DNMT1, DNA (cytosine-5)-methyltransferase in Sus scrofa

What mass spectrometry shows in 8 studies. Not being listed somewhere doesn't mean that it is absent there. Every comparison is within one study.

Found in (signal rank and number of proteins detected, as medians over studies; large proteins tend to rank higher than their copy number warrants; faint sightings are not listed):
oocytes — no. 31 of 1700 (1 study)
anterior pituitary cells — no. 1900 of 6400 (1 study)
left ventricle — no. 2000 of 5000 (1 study)
granulosa cells — no. 2100 of 4300 (1 study)
peripheral blood mononuclear cells — no. 1700 of 2800 (1 study)
pituitary gland — no. 2600 of 6400 (1 study)
right ventricle — no. 2500 of 5000 (1 study)
pancreatic ductal organoids — no. 3300 of 8300 (1 study)
pancreas — no. 3300 of 6000 (1 study)
right atrium — no. 3200 of 5200 (1 study)
left atrium — no. 3600 of 5200 (1 study)

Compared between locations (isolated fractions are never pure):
left atrium vs left ventricle, in heart tissue biopsies of pigs: 4.5× lower (n=3)